## AP-2mu Adaptor protein complex 2, mu subunit, isoform A, Drosophila melanogaster

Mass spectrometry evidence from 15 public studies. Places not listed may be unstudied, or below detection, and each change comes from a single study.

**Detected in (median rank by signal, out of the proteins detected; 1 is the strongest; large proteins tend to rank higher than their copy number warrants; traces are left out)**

head | rank 410 of 5300 (3 studies, 400 to 520)
prepupa | rank 860 of 6900 (1 study)
S2R+ cells | rank 940 of 4200 (1 study)
larva | rank 1500 of 5100 (2 studies, 970 to 2100)
testis | rank 1900 of 5700 (1 study)
midgut | rank 1300 of 2400 (1 study)

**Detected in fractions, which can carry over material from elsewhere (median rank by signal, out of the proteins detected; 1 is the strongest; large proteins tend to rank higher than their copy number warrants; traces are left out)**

brain, mitochondria | rank 220 of 2000 (1 study)
S2 cells, lipid droplets | rank 460 of 4100 (1 study)
Kc167 cells, nucleus | rank 550 of 3600 (1 study)
L2-4 cells, chromatin | rank 590 of 3400 (1 study)
embryo, nucleus | rank 980 of 3600 (1 study)

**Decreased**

salm knockdown vs wild type — indirect flight muscles of adult Drosophila melanogaster — 1.9-fold (n=2)

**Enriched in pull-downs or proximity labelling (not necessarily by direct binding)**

formaldehyde crosslinked vs non-crosslinked — oligo-dT polyA+ RNA pull-downs from Drosophila S2 cells — 10-fold (n=3)

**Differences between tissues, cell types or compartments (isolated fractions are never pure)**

jump muscle vs flight muscle — Drosophila melanogaster — 2.1-fold lower (n=2)